Title: NUDT4B (Diphosphoinositol polyphosphate phosphohydrolase NUDT4B), Homo sapiens

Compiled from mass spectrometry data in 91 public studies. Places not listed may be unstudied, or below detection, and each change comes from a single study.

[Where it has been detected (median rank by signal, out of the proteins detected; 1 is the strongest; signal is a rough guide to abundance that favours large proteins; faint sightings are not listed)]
* trophectoderm-like cells — #920 of 8600 (1 study)
* iPSC-derived midbrain progenitor cells — #970 of 6700 (1 study)
* SK-N-BE(2) cells — #1100 of 6000 (1 study)
* hematopoietic stem cells — #860 of 3500 (1 study)
* DLD-1 cells — #1600 of 6800 (4 studies, 420 to 5100)
* AsPC-1 cells — #1600 of 6700 (1 study)
* imBMEP-A cells — #1200 of 3500 (1 study)
* H460 cells — #1600 of 6500 (1 study)
* K562 cells — #1700 of 7000 (10 studies, middle half 1300 to 3300)
* SK-MEL-2 cells — #1700 of 6600 (1 study)
* HT-29 cells — #2200 of 9400 (2 studies, 2000 to 2300)
* Huh7 cells (Homo sapiens with Severe acute respiratory syndrome coronavirus 2) — #1500 of 4200 (1 study)
* BT-474 cells — #2100 of 8000 (2 studies, 2000 to 2300)
* lymph node — #1100 of 2000 (1 study)
* COR-L24 cells — #2300 of 8500 (1 study)
* myocardium — #1400 of 2800 (1 study)
* heart — #1700 of 4200 (1 study)
* high-grade glioma — #1800 of 4600 (1 study)
* HPAC cells — #2200 of 6100 (1 study)
* umbilical vein endothelial cells — #2400 of 6200 (2 studies, 740 to 4000)
* neuroepithelial stem cells — #1700 of 3200 (1 study)
* cardiac organoids — #1800 of 3400 (1 study)
* mesenchymal stem cells — #2500 of 6300 (1 study)
* D283 Med cells — #3200 of 9600 (1 study)
* MFM223 and MDA-MB-231 cells — #2700 of 6900 (1 study)
* Panc 10.05 cells — #2500 of 5500 (1 study)
* HEK293T cells — #3200 of 8500 (4 studies, 2300 to 4200)
* HMy2.C1R cells — #3100 of 7700 (1 study)
* Ishikawa cells — #2900 of 6800 (1 study)
* colon cancer cells — #2800 of 6100 (1 study)
* coronary artery smooth muscle cells — #2200 of 3600 (2 studies, 2000 to 2300)
* LPS141 cells — #3100 of 6600 (1 study)
* SW1990 cells — #3200 of 7000 (1 study)
* Caco-2 cells (Homo sapiens with Severe acute respiratory syndrome coronavirus 2) — #3200 of 6300 (2 studies, 2400 to 3900)
* naive pluripotent stem cells — #2600 of 4300 (1 study)
* HepG2 cells — #3600 of 8200 (5 studies, 2500 to 5100)
* SU.86.86 cells — #3700 of 7900 (1 study)
* RKO cells — #3000 of 5200 (1 study)
* pancreatic duct-like organoids — #2800 of 4200 (1 study)
* T cells — #2800 of 4000 (1 study)
* Caco-2 cells — #3900 of 7400 (1 study)
* TT cells — #4100 of 8100 (1 study)
* SH-SY5Y cells — #4400 of 9000 (2 studies, 4200 to 4600)
* cultured breast cell line — #3900 of 6900 (1 study)
* A549 cells — #4300 of 8000 (4 studies, 2300 to 5300)
* A375 cells — #4100 of 6800 (5 studies, 2000 to 4800)
* HAP1 cells — #4400 of 8100 (2 studies, 2900 to 6000)
* glioma stem cells — #4600 of 8500 (2 studies, 4300 to 4900)
* differentiated neural progenitor cells — #4000 of 5900 (1 study)
* head and neck squamous cell carcinoma tumor — #5000 of 9200 (1 study)
* Calu-3 cells (Homo sapiens with Severe acute respiratory syndrome coronavirus 2) — #4600 of 7400 (1 study)
* tumor — #4200 of 6200 (1 study)
* MCF7 cells — #4700 of 7600 (2 studies, 4200 to 5200)
* embryoid bodies — #5400 of 9500 (1 study)
* Huh7 cells — #5300 of 8600 (2 studies, 3300 to 7300)
* colorectal tumor — #5900 of 10000 (1 study)
* Calu-3 cells — #5100 of 7400 (1 study)
* mammary xenograft tumor (Homo sapiens with Mus musculus) — #5400 of 8100 (1 study)
* A549 cells (Homo sapiens with Influenza A virus) — #5600 of 8600 (1 study)
* HEK293 cells — #5500 of 8100 (2 studies, 4800 to 6200)

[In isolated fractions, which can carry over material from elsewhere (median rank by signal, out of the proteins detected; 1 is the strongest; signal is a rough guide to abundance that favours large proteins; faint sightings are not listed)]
* THP-1 macrophages, lipid droplets — #310 of 1600 (1 study)
* naive pluripotent stem cells, chromatin — #1600 of 5600 (1 study)

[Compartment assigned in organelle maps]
* cytosol — SGBS adipocytes, SGBS preadipocytes

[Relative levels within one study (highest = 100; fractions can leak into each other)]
* SH-4 cells 100, G-361 cells 51, SK-MEL-3 cells 32, A375 cells 27, down to RPMI-7951 cells 13
* HuH-6 cells 100, Hep3B cells 67, PLC/PRF/5 cells 42, HepG2 cells 41, down to Huh7 cells 20
* AsPC-1 cells 100, HPAC cells 61, Panc 10.05 cells 49, SW1990 cells 31, down to MIA PaCa-2 cells 17
* Huh-6 cells 100, Hep3B cells 67, PLC/PRF/5 cells 42, HepG2 cells 41, down to Huh7 cells 20
* MOLM-16 cells 100, K562 cells 99, NOMO-1 cells 47

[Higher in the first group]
* 22Rv1 prostate cancer cells vs benign RWPE-1 cells, both in MEM [human 22Rv1 prostate cancer cells vs human RWPE-1 benign prostate epithelial cells]: quantified only in 22Rv1 (n=3)
* vemurafenib (24 h) vs untreated [human A375 melanoma cells]: 2.1× (n=3)
* SARS-CoV-2 infection (24 h) vs mock [human Calu-3 cells]: 1.5× (n=3)
* day 11 vs day 7 of culture [human hematopoietic stem cells cultured ex vivo]: 1.9× (n=4)
* 10 mM FAC vs untreated [human Huh7 hepatoma cells]: 1.7× (n=4)
* day 7 vs day 0 of differentiation [human imBMEP-A immortalized bone marrow erythroid progenitor cells]: 4.6× (n=8)
* tamoxifen-resistant (TAMR) cells with 4-hydroxytamoxifen vs parental cells in normal medium [human MCF7 breast cancer cells]: 3.2× (n=3)

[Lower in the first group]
* 20 µM E2 vs untreated [human BT474 breast cancer cells]: 1.6× (n=4)
* 30 days of differentiation vs undifferentiated stem cells [human neocortex-derived neuroepithelial stem cell cultures]: 3.7× (n=3)
* 60 days of differentiation vs undifferentiated stem cells [human neocortex-derived neuroepithelial stem cell cultures]: 3.5× (n=3)
* 90 days of differentiation vs undifferentiated stem cells [human neocortex-derived neuroepithelial stem cell cultures]: 3.1× (n=3)
* 120 days of differentiation vs undifferentiated stem cells [human neocortex-derived neuroepithelial stem cell cultures]: 3.2× (n=2)
* acetaminophen plus interleukin-6 vs interleukin-6 alone [human HepG2 hepatoma cells]: 1.6× (n=3)
* diclofenac plus interleukin-6 vs interleukin-6 alone [human HepG2 hepatoma cells]: 1.7× (n=3)
* 10 mM FAC with copper vs 10 mM FAC alone [human Huh7 hepatoma cells]: 1.5× (n=4)
* day 2 vs day 0 of neuronal differentiation [H9 human embryonic stem cells differentiating into induced neurons by NGN2 induction]: 1.7× (n=2)
* day 4 vs day 0 of neuronal differentiation [H9 human embryonic stem cells differentiating into induced neurons by NGN2 induction]: 1.8× (n=2)
* day 6 vs day 0 of neuronal differentiation [H9 human embryonic stem cells differentiating into induced neurons by NGN2 induction]: 1.8× (n=2)
* day 8 vs day 0 of neuronal differentiation [H9 human embryonic stem cells differentiating into induced neurons by NGN2 induction]: 1.8× (n=2); this study has 2 more such comparisons
* crenolanib plus HPI-1 combination vs DMSO control [human MOLM-14 acute myeloid leukemia cells]: 1.4× (n=3)
* rosiglitazone vs DMSO (4 days) [in vitro differentiated human SGBS adipocytes]: 1.7× (n=4)
* 10 µM TBBPS vs DMSO (4 days) [in vitro differentiated human SGBS adipocytes]: 1.6× (n=4)
* rosiglitazone vs DMSO (8 days) [in vitro differentiated human SGBS adipocytes]: 2.1× (n=3)
* 10 µM TBBPS vs DMSO (8 days) [in vitro differentiated human SGBS adipocytes]: 1.7× (n=4)
* TBXT-inhibiting DARPin D4 vs control DARPin E3_5, both with IGFBP3 knockout [human UM-Chor1 chordoma cells expressing Cas9]: 2× (n=3)

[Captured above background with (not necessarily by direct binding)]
* GlcNAz labeling vs no GlcNAz [GlcNAz click-chemistry pull-downs from human HEK293T cells]: 5.1× (n=3)